**h2ax (Histone H2AX), Danio rerio**

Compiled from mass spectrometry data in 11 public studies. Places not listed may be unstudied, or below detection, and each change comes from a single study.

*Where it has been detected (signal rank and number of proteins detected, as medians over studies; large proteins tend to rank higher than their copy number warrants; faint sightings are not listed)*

- endothelial cells [#5 of 2000 (1 study)]
- sperm [#21 of 4700 (1 study)]
- brain [#10 of 800 (1 study)]
- PAC2 cells [#29 of 6400 (1 study)]
- telencephalon [#14 of 700 (1 study)]
- tectum and habenula [#17 of 720 (1 study)]
- liver [#110 of 5200 (1 study)]
- heart [#53 of 1200 (1 study)]
- medulla oblongata [#39 of 580 (1 study)]
- larva [#200 of 1300 (1 study)]
- embryo [#540 of 5700 (2 studies, 1 to 1100)]
- gastrointestinal tract [#1000 of 1700 (1 study)]